# Vibrio cholerae N16961 with hapR complemented versus parent: whole-cell proteome

N16961 carries a frameshift that inactivates hapR, which encodes the quorum-sensing master regulator. Restoring a functional hapR shows which proteins HapR controls in this strain. HapR activates genes such as the hemagglutinin/protease Hap and represses biofilm and virulence genes. Whole-cell proteomes were compared by TMT proteomics.

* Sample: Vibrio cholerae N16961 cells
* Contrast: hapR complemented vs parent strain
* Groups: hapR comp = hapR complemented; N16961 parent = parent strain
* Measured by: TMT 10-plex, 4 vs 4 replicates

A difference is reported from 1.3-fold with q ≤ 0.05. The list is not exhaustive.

Of 1852 proteins compared, 188 were higher and 94 lower in “hapR comp” than in “N16961 parent”.

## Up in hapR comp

| gene | protein name | fold | same direction in |
| --- | --- | --- | --- |
| VC_A0689 | Phasin_2 domain-containing protein | 9.8-fold | 4/4 |
| VC_A0688 | Polyhydroxyalkanoic acid synthase | 7.7-fold | 4/4 |
| VC_A0691 | Acetoacetyl-CoA reductase | 7.2-fold | 4/4 |
| hap | Hemagglutinin/proteinase | 7.1-fold | 4/4 |
| VC_A0690 | Acetyl-CoA acetyltransferase | 5.1-fold | 4/4 |
| VC_A0883 | Non-hemolytic enterotoxin lytic component L1 | 4.9-fold | 4/4 |
| VC_1394 | Methyl-accepting chemotaxis protein | 3.8-fold | 4/4 |
| VC_A0882 | Non-hemolytic enterotoxin lytic component L1 | 3.7-fold | 4/4 |
| cheR2 | Chemotaxis protein methyltransferase 2 | 3.5-fold | 4/4 |
| VC_1403 | Methyl-accepting chemotaxis protein | 3.5-fold | 4/4 |
| acsA | Acetyl-coenzyme A synthetase | 3.2-fold | 4/4 |
| VC_A0957 | Malate synthase-related protein | 3-fold | 4/4 |
| VC_A0981 | PBPb domain-containing protein | 3-fold | 4/4 |
| VC_1397 | Phosphorelay protein LuxU | 2.8-fold | 4/4 |
| VC_A0268 | Methyl-accepting chemotaxis protein | 2.7-fold | 4/4 |
| VC_A0738 | TraF protein | 2.7-fold | 4/4 |
| cheB3 | Protein-glutamate methylesterase/protein-glutamine glutaminase 3 | 2.6-fold | 4/4 |
| VC_A1113 | Putrescine-binding periplasmic protein | 2.6-fold | 4/4 |
| VC_1362 | Amino acid ABC transporter, periplasmic amino acid-binding protein | 2.6-fold | 4/4 |
| VC_0736 | Isocitrate lyase | 2.6-fold | 4/4 |
| VC_1402 | Purine-binding chemotaxis protein Chew, putative | 2.6-fold | 4/4 |
| VC_1643 | Methyl-accepting chemotaxis protein | 2.5-fold | 4/4 |
| VC_A0978 | Amino acid ABC transporter, periplasmic amino acid-binding protein, putative | 2.4-fold | 4/4 |
| crl | Sigma factor-binding protein Crl | 2.4-fold | 4/4 |
| VC_A1092 | Methyl-accepting chemotaxis protein | 2.3-fold | 4/4 |
| VC_A1034 | Methyl-accepting chemotaxis protein | 2.3-fold | 4/4 |
| VC_A0988 | Methyl-accepting chemotaxis protein | 2.3-fold | 4/4 |
| VC_A0639 | AcrA/AcrE family protein | 2.3-fold | 4/4 |
| VC_A1088 | Methyl-accepting chemotaxis protein | 2.2-fold | 4/4 |
| VC_1710 | PAS/EAL family protein | 2.2-fold | 4/4 |
| VC_A1087 | Anti-sigma F factor antagonist, putative | 2.2-fold | 4/4 |
| VC_A0900 | Lactamase_B domain-containing protein | 2.2-fold | 4/4 |
| VC_A0211 | Histidine kinase | 2.1-fold | 4/4 |
| VC_1248 | Methyl-accepting chemotaxis protein | 2.1-fold | 4/4 |
| VC_A0877 | Hydrolase, putative | 2.1-fold | 4/4 |
| dctP | C4-dicarboxylate-binding periplasmic protein DctP | 2.1-fold | 4/4 |
| VC_A0032 | Uncharacterized protein | 2-fold | 4/4 |
| VC_A1096 | Chemotaxis protein CheY | 2-fold | 4/4 |
| VC_A0645 | VOC domain-containing protein | 2-fold | 4/4 |
| VC_A1056 | Methyl-accepting chemotaxis protein | 2-fold | 4/4 |
| katG | Catalase-peroxidase | 2-fold | 4/4 |
| VC_A0881 | Inclusion body protein | 1.9-fold | 4/4 |
| VC_1591 | Oxidoreductase, short-chain dehydrogenase/reductase family | 1.9-fold | 4/4 |
| VC_A0031 | Methyl-accepting chemotaxis protein | 1.9-fold | 4/4 |
| VC_A1054 | NAD(P)-bd_dom domain-containing protein | 1.9-fold | 4/4 |
| VC_1868 | Methyl-accepting chemotaxis protein | 1.9-fold | 4/4 |
| VC_2038 | Phosphorelay protein LuxU | 1.9-fold | 4/4 |
| VC_1663 | Heat shock protein HslJ | 1.9-fold | 4/4 |
| prtV | Pre-pro-metalloprotease PrtV | 1.8-fold | 4/4 |
| VC_1349 | Phosphorelay protein LuxU | 1.8-fold | 4/4 |
| VC_0098 | Methyl-accepting chemotaxis protein | 1.8-fold | 4/4 |
| VC_A1033 | Extracellular solute-binding protein, putative | 1.8-fold | 4/4 |
| VC_0462 | Twitching motility protein PilT | 1.8-fold | 4/4 |
| VC_1031 | Inosine monophosphate dehydrogenase-related protein | 1.8-fold | 4/4 |
| VC_A1095 | Phosphorelay protein LuxU | 1.8-fold | 4/4 |
| VC_1089 | Periplasmic binding protein-related protein | 1.8-fold | 4/4 |
| VC_0184 | Core-binding (CB) domain-containing protein | 1.8-fold | 4/4 |
| VC_1603 | PBPb domain-containing protein | 1.8-fold | 4/4 |
| VC_0734 | Malate synthase | 1.8-fold | 4/4 |
| VC_A0848 | GGDEF family protein | 1.8-fold | 4/4 |
| VC_1084 | Histidine kinase | 1.8-fold | 4/4 |
| VC_A0895 | Chemotactic transducer-related protein | 1.7-fold | 4/4 |
| VC_0089 | Cytochrome c551 peroxidase | 1.7-fold | 4/4 |
| VC_A1086 | Response regulator | 1.7-fold | 4/4 |
| VC_1819 | Aldehyde dehydrogenase | 1.7-fold | 4/4 |
| VC_A0719 | Histidine kinase | 1.7-fold | 4/4 |
| VC_1370 | GGDEF family protein | 1.7-fold | 4/4 |
| VC_A0685 | Iron(III) ABC transporter, periplasmic iron-compound-binding protein | 1.7-fold | 4/4 |
| VC_A0681 | 3'3'-cGAMP-specific phosphodiesterase 1 | 1.7-fold | 4/4 |
| VC_1675 | Multidrug resistance protein, putative | 1.7-fold | 4/4 |
| VC_A0501 | Uncharacterized protein | 1.7-fold | 4/4 |
| VC_1406 | Methyl-accepting chemotaxis protein | 1.7-fold | 4/4 |
| VC_1967 | Methyl-accepting chemotaxis protein | 1.7-fold | 4/4 |
| VC_2613 | Phosphoribulokinase | 1.6-fold | 4/4 |
| VC_2008 | Pyruvate kinase | 1.6-fold | 4/4 |
| glgC2 | Glucose-1-phosphate adenylyltransferase 2 | 1.6-fold | 4/4 |
| VC_A0034 | HDOD domain-containing protein | 1.6-fold | 4/4 |
| VC_A0983 | L-lactate permease | 1.6-fold | 2/2 |
| VC_0072 | Sensory box/GGDEF family protein | 1.6-fold | 4/4 |
| luxQ | Autoinducer 2 sensor kinase/phosphatase LuxQ | 1.6-fold | 4/4 |
| cobB | NAD-dependent protein deacylase | 1.6-fold | 4/4 |
| VC_1337 | Citrate synthase | 1.6-fold | 4/4 |
| VC_0076 | Universal stress protein | 1.6-fold | 4/4 |
| VC_0697 | PilZ domain-containing protein | 1.6-fold | 4/4 |
| VC_A0108 | Type VI secretion system contractile sheath large subunit | 1.6-fold | 4/4 |
| VC_0463 | Twitching motility protein PilT | 1.6-fold | 4/4 |
| VC_A1011 | Glutaredoxin-related protein | 1.6-fold | 4/4 |
| VC_2456 | Porin domain-containing protein | 1.6-fold | 4/4 |
| VC_1334 | Tricarboxylic transport TctC | 1.6-fold | 4/4 |
| prpB | 2-methylisocitrate lyase | 1.6-fold | 4/4 |
| VC_A0114 | Type VI secretion system baseplate subunit TssK | 1.6-fold | 4/4 |
| VC_A0116 | ClpB protein | 1.6-fold | 4/4 |
| VC_A0269 | Decarboxylase, group II | 1.6-fold | 4/4 |
| VC_1590 | Acetolactate synthase | 1.6-fold | 4/4 |
| VC_A0574 | N-acetyltransferase domain-containing protein | 1.6-fold | 4/4 |
| VC_0365 | Bacterioferritin | 1.6-fold | 4/4 |
| VC_A0107 | Type VI secretion system contractile sheath small subunit | 1.5-fold | 4/4 |
| VC_1284 | 6-phospho-beta-glucosidase | 1.5-fold | 4/4 |
| VC_1043 | Long-chain fatty acid transport protein | 1.5-fold | 4/4 |
| VC_A0558 | Gamma-glutamyltranspeptidase, putative | 1.5-fold | 4/4 |
| VC_A0119 | ImpA_N domain-containing protein | 1.5-fold | 4/4 |
| VC_1249 | Glycine cleavage system transcriptional repressor | 1.5-fold | 4/4 |
| rmf | Ribosome modulation factor | 1.5-fold | 4/4 |
| VC_A0080 | GGDEF family protein | 1.5-fold | 4/4 |
| VC_A0557 | GGDEF family protein | 1.5-fold | 4/4 |
| VC_A0901 | DSBA domain-containing protein | 1.5-fold | 4/4 |
| VC_A1039 | Amino acid ABC transporter, periplasmic amino acid-binding protein | 1.5-fold | 4/4 |
| VC_A0759 | Arginine ABC transporter, periplasmic arginine-binding protein | 1.5-fold | 4/4 |
| VC_2341 | Long-chain-fatty-acid--CoA ligase, putative | 1.5-fold | 4/4 |
| VC_A0829 | Acetyl-CoA synthase | 1.5-fold | 4/4 |
| VC_2285 | GGDEF family protein | 1.5-fold | 4/4 |
| ompW | Outer membrane protein W | 1.5-fold | 4/4 |
| VC_1338 | Aconitate hydratase | 1.5-fold | 4/4 |
| VC_1539 | Probable ketoamine kinase VC_1539 | 1.5-fold | 4/4 |
| VC_1872 | AAA_PrkA domain-containing protein | 1.5-fold | 4/4 |
| VC_A0830 | Transcriptional regulator, LysR family | 1.5-fold | 4/4 |
| VC_A0345 | DUF1349 domain-containing protein | 1.5-fold | 4/4 |
| VC_1083 | CheC domain-containing protein | 1.5-fold | 4/4 |
| VC_A0584 | Glutathione S-transferase, putative | 1.4-fold | 4/4 |
| VC_A0178 | FrnE protein | 1.4-fold | 4/4 |
| hlyB | Methyl-accepting chemotaxis protein HlyB | 1.4-fold | 4/4 |
| VC_A0210 | 3'3'-cGAMP-specific phosphodiesterase 2 | 1.4-fold | 4/4 |
| glmU | Bifunctional protein GlmU | 1.4-fold | 4/4 |
| VC_A0571 | Minor tail protein | 1.4-fold | 4/4 |
| VC_2264 | UPF0325 protein VC_2264 | 1.4-fold | 4/4 |
| VC_A0965 | GGDEF family protein | 1.4-fold | 4/4 |
| VC_1081 | Response regulator | 1.4-fold | 4/4 |
| VC_0139 | DPS family protein | 1.4-fold | 4/4 |
| VC_1120 | Amino_oxidase domain-containing protein | 1.4-fold | 4/4 |
| VC_1873 | UPF0229 protein VC_1873 | 1.4-fold | 4/4 |
| VC_1641 | EAL domain-containing protein | 1.4-fold | 4/4 |
| VC_1183 | Agglutination protein | 1.4-fold | 4/4 |
| VC_2161 | Methyl-accepting chemotaxis protein | 1.4-fold | 4/4 |
| VC_1673 | Transporter, AcrB/D/F family | 1.4-fold | 4/4 |
| VC_A0666 | L-serine dehydratase | 1.4-fold | 4/4 |
| VC_0937 | Exopolysaccharide biosynthesis protein, putative | 1.4-fold | 4/4 |
| VC_A0172 | VWFA domain-containing protein | 1.4-fold | 4/4 |
| VC_A0644 | NADH oxidase, putative | 1.4-fold | 4/4 |
| VC_0665 | Sigma-54 dependent transcriptional regulator | 1.4-fold | 4/4 |
| VC_1674 | Periplasmic linker protein, putative | 1.4-fold | 4/4 |
| VC_1348 | Probable cyclic di-GMP phosphodiesterase VC_1348 | 1.4-fold | 4/4 |
| VC_1085 | Histidine kinase | 1.4-fold | 4/4 |
| VC_A0212 | Sugar ABC transporter ATPase | 1.4-fold | 4/4 |
| rpoS | RNA polymerase sigma factor RpoS | 1.4-fold | 4/4 |
| VC_1997 | Lipoprotein | 1.4-fold | 4/4 |
| VC_0330 | Regulator of sigma D | 1.4-fold | 4/4 |
| VC_0552 | Quinone oxidoreductase | 1.4-fold | 4/4 |
| VC_A0781 | Uncharacterized protein | 1.4-fold | 4/4 |
| VC_A0316 | Acetyltransferase, putative | 1.4-fold | 4/4 |
| VC_1147 | Iron-containing alcohol dehydrogenase | 1.4-fold | 4/4 |
| VC_A0656 | Fructokinase | 1.4-fold | 4/4 |
| rpmE2 | Large ribosomal subunit protein bL31B | 1.4-fold | 4/4 |
| VC_0142 | DUF4145 domain-containing protein | 1.4-fold | 4/4 |
| VC_1197 | Chemotaxis protein CheX | 1.4-fold | 4/4 |
| VC_2059 | Purine-binding chemotaxis protein CheW | 1.4-fold | 4/4 |
| VC_2336 | Methionyl-tRNA synthetase-related protein | 1.4-fold | 4/4 |
| VC_1184 | NifS-related protein | 1.3-fold | 4/4 |
| VC_2750 | GGDEF family protein | 1.3-fold | 4/4 |
| VC_A0328 | Biphenyl-2,3-diol 1,2-dioxygenase III-related protein | 1.3-fold | 4/4 |
| VC_A0658 | Methyl-accepting chemotaxis protein | 1.3-fold | 4/4 |
| VC_A0931 | 3'3'-cGAMP-specific phosphodiesterase 3 | 1.3-fold | 4/4 |
| luxP | Autoinducer 2-binding periplasmic protein LuxP | 1.3-fold | 4/4 |
| VC_1216 | GGDEF family protein | 1.3-fold | 4/4 |
| VC_1353 | GGDEF family protein | 1.3-fold | 4/4 |
| VC_2550 | Protein YtfJ | 1.3-fold | 4/4 |
| VC_1889 | Ribosomal-protein-serine acetyltransferase, putative | 1.3-fold | 4/4 |
| VC_1344 | 4-hydroxyphenylpyruvate dioxygenase | 1.3-fold | 4/4 |
| VC_A0539 | UPF0312 protein VC_A0539 | 1.3-fold | 4/4 |
| fabZ | 3-hydroxyacyl-[acyl-carrier-protein] dehydratase FabZ | 1.3-fold | 4/4 |
| blc | Outer membrane lipoprotein Blc | 1.3-fold | 4/4 |
| VC_1345 | Putative dioxygenase VC_1345 | 1.3-fold | 4/4 |
| VC_A0958 | HTH cro/C1-type domain-containing protein | 1.3-fold | 4/4 |
| maiA | Probable maleylacetoacetate isomerase | 1.3-fold | 4/4 |
| VC_1156 | Histidine kinase | 1.3-fold | 4/4 |
| VC_1087 | Response regulator | 1.3-fold | 4/4 |
| VC_2507 | PINc domain-containing protein | 1.3-fold | 4/4 |
| VC_A0675 | Sensor protein | 1.3-fold | 4/4 |
| argG | Argininosuccinate synthase | 1.3-fold | 4/4 |
| VC_1652 | Response regulator VieA | 1.3-fold | 4/4 |
| fabV2 | Enoyl-[acyl-carrier-protein] reductase [NADH] 2 | 1.3-fold | 4/4 |
| VC_A1024 | DUF3081 domain-containing protein | 1.3-fold | 4/4 |
| VC_A0238 | Histidine kinase | 1.3-fold | 4/4 |
| VC_1874 | SpoVR family protein | 1.3-fold | 4/4 |
| nnr | Bifunctional NAD(P)H-hydrate repair enzyme Nnr | 1.3-fold | 4/4 |
| VC_1951 | Cytochrome c-type protein | 1.3-fold | 4/4 |
| VC_A0189 | Response regulator | 1.3-fold | 4/4 |
| glgC1 | Glucose-1-phosphate adenylyltransferase 1 | 1.3-fold | 4/4 |
| VC_A0115 | DotU domain-containing protein | 1.3-fold | 4/4 |

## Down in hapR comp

| gene | description | fold | same direction in |
| --- | --- | --- | --- |
| VC_0010 | Amino acid ABC transporter, periplasmic amino acid-binding portion | 3.5-fold | 4/4 |
| VC_A0663 | Methyl-accepting chemotaxis protein | 3.4-fold | 4/4 |
| VC_0799 | Citrate lyase alpha chain | 2.6-fold | 4/4 |
| VC_A0923 | Methyl-accepting chemotaxis protein | 2.5-fold | 4/4 |
| VC_0972 | Porin, putative | 2.4-fold | 4/4 |
| VC_2212 | Fe3+-citrate ABC transporter substrate-binding protein | 2.4-fold | 4/4 |
| VC_0620 | Peptide ABC transporter, periplasmic peptide-binding protein | 2.2-fold | 4/4 |
| VC_A1063 | Ornithine decarboxylase, inducible | 2.1-fold | 4/4 |
| VC_0617 | Peptide ABC transporter, ATP-binding protein | 2.1-fold | 4/4 |
| glpK | Glycerol kinase | 2-fold | 4/4 |
| VC_0008 | Amino acid ABC transporter, ATP-binding protein | 2-fold | 4/4 |
| VC_1301 | Serine transporter | 2-fold | 4/4 |
| VC_0706 | Sigma-54 modulation protein, putative | 1.9-fold | 4/4 |
| VC_2697 | GGDEF family protein | 1.8-fold | 4/4 |
| VC_A0025 | Transporter, NadC family | 1.8-fold | 4/4 |
| VC_A0198 | DNA (cytosine-5-)-methyltransferase | 1.8-fold | 4/4 |
| VC_0880 | Efflux pump component MtrF | 1.7-fold | 4/4 |
| VC_0796 | [Citrate [pro-3S]-lyase] ligase | 1.7-fold | 2/2 |
| VC_1367 | GGDEF family protein | 1.7-fold | 4/4 |
| VC_0615 | Endoglucanase-related protein | 1.7-fold | 4/4 |
| VC_A0859 | Oxidoreductase, aldo/keto reductase 2 family | 1.7-fold | 4/4 |
| VC_1185 | GGDEF family protein | 1.6-fold | 4/4 |
| VC_0018 | 16 kDa heat shock protein A | 1.6-fold | 4/4 |
| VC_2418 | Thiol:disulfide interchange protein | 1.6-fold | 4/4 |
| zapB | Cell division protein ZapB | 1.6-fold | 4/4 |
| VC_0547 | Aspartokinase | 1.6-fold | 4/4 |
| VC_0612 | Cellobiose/cellodextrin-phosphorylase, putative | 1.6-fold | 4/4 |
| VC_1890 | NADH dehydrogenase | 1.6-fold | 4/4 |
| mglA | Galactose/methyl galactoside import ATP-binding protein MglA | 1.6-fold | 4/4 |
| ompV | Outer membrane protein OmpV | 1.6-fold | 4/4 |
| VC_1579 | Enterobactin synthetase component F-related protein | 1.6-fold | 4/4 |
| VC_2222 | Smr domain-containing protein | 1.6-fold | 4/4 |
| VC_1077 | Uncharacterized protein | 1.6-fold | 4/4 |
| VC_A0136 | Glycerophosphoryl diester phosphodiesterase | 1.6-fold | 4/4 |
| VC_A0068 | Methyl-accepting chemotaxis protein | 1.6-fold | 4/4 |
| VC_1300 | L-serine dehydratase | 1.5-fold | 4/4 |
| VC_2647 | Transcriptional regulator | 1.5-fold | 4/4 |
| VC_1577 | Lipid A biosynthesis lauroyl acyltransferase | 1.5-fold | 4/4 |
| btuB | Vitamin B12 transporter BtuB | 1.5-fold | 4/4 |
| VC_0522 | Beta-ketoadipate enol-lactone hydrolase, putative | 1.5-fold | 4/4 |
| VC_0047 | LysM domain-containing protein | 1.5-fold | 4/4 |
| VC_1325 | Autoinducer 2-binding periplasmic protein LuxP | 1.5-fold | 4/4 |
| VC_A0898 | 6-phosphogluconate dehydrogenase, decarboxylating | 1.5-fold | 4/4 |
| lpxC | UDP-3-O-acyl-N-acetylglucosamine deacetylase | 1.5-fold | 4/4 |
| VC_2698 | Aspartate ammonia-lyase | 1.5-fold | 4/4 |
| VC_0200 | Iron(III) compound receptor | 1.5-fold | 4/4 |
| VC_A0994 | Amidinotransferase | 1.5-fold | 4/4 |
| VC_0811 | NERD domain-containing protein | 1.4-fold | 4/4 |
| tatA | Sec-independent protein translocase protein TatA | 1.4-fold | 4/4 |
| VC_A0137 | Glycerol-3-phosphate transporter | 1.4-fold | 4/4 |
| VC_1983 | Peptidase, putative | 1.4-fold | 4/4 |
| dns | Extracellular deoxyribonuclease | 1.4-fold | 4/4 |
| VC_0616 | Peptide ABC transporter, ATP-binding protein | 1.4-fold | 4/4 |
| VC_2485 | Transcriptional regulator, LysR family | 1.4-fold | 4/4 |
| zwf | Glucose-6-phosphate 1-dehydrogenase | 1.4-fold | 4/4 |
| cdpA | Cyclic di-GMP phosphodiesterase CdpA | 1.4-fold | 4/4 |
| VC_0173 | Peptide ABC transporter, permease protein | 1.4-fold | 4/4 |
| VC_A0960 | GGDEF family protein | 1.4-fold | 4/4 |
| VC_A0891 | PepSY domain-containing protein | 1.4-fold | 4/4 |
| VC_0613 | Beta-N-acetylhexosaminidase | 1.4-fold | 4/4 |
| VC_0611 | Phosphoglucomutase/phosphomannomutase, putative | 1.4-fold | 4/4 |
| VC_1647 | Transport protein | 1.4-fold | 4/4 |
| VC_0910 | PTS system, trehalose-specific IIBC component | 1.3-fold | 4/4 |
| fhs | Formate--tetrahydrofolate ligase | 1.3-fold | 4/4 |
| rplJ | Large ribosomal subunit protein uL10 | 1.3-fold | 4/4 |
| VC_1624 | Carboxynorspermidine synthase | 1.3-fold | 4/4 |
| pgl | 6-phosphogluconolactonase | 1.3-fold | 4/4 |
| VC_0687 | Carbon starvation protein A, putative | 1.3-fold | 4/4 |
| pyrD | Dihydroorotate dehydrogenase (quinone) | 1.3-fold | 4/4 |
| queA | S-adenosylmethionine:tRNA ribosyltransferase-isomerase | 1.3-fold | 4/4 |
| rpsR | Small ribosomal subunit protein bS18 | 1.3-fold | 4/4 |
| rpsD | Small ribosomal subunit protein uS4 | 1.3-fold | 4/4 |
| VC_2681 | Malate oxidoreductase, putative | 1.3-fold | 4/4 |
| VC_A0627 | rRNA methylase, putative | 1.3-fold | 4/4 |
| rpsP | Small ribosomal subunit protein bS16 | 1.3-fold | 4/4 |
| rplW | Large ribosomal subunit protein uL23 | 1.3-fold | 4/4 |
| VC_A0129 | Ribose ABC transporter, permease protein | 1.3-fold | 4/4 |
| gpt | Xanthine-guanine phosphoribosyltransferase | 1.3-fold | 4/4 |
| VC_A0074 | GGDEF family protein | 1.3-fold | 4/4 |
| VC_0911 | Trehalose-6-phosphate hydrolase | 1.3-fold | 4/4 |
| VC_1286 | Transcriptional regulator, LacI family | 1.3-fold | 4/4 |
| VC_A0588 | Peptide ABC transporter, ATP-binding protein, putative | 1.3-fold | 4/4 |
| smg | Protein Smg homolog | 1.3-fold | 4/4 |
| truB | tRNA pseudouridine synthase B | 1.3-fold | 4/4 |
| rplL | Large ribosomal subunit protein bL12 | 1.3-fold | 4/4 |
| VC_2305 | Outer membrane protein OmpK | 1.3-fold | 4/4 |
| VC_1507 | Phospho-2-dehydro-3-deoxyheptonate aldolase | 1.3-fold | 4/4 |
| apt | Adenine phosphoribosyltransferase | 1.3-fold | 4/4 |
| VC_0170 | Peptide ABC transporter, ATP-binding protein | 1.3-fold | 4/4 |
| VC_0516 | Phage integrase | 1.3-fold | 4/4 |
| rplU | Large ribosomal subunit protein bL21 | 1.3-fold | 4/4 |
| VC_A1067 | Aldehyde dehydrogenase | 1.3-fold | 4/4 |
| gltX | Glutamate--tRNA ligase | 1.3-fold | 4/4 |
| VC_2045 | Superoxide dismutase | 1.3-fold | 4/4 |

The hemagglutinin/protease Hap, a known HapR target, rises about sevenfold. The polyhydroxyalkanoate cluster (phasin, PHA synthase, acetoacetyl-CoA reductase, acetyl-CoA acetyltransferase) and many methyl-accepting chemotaxis proteins are also higher. Several peptide and amino-acid transporters and citrate lyase are lower.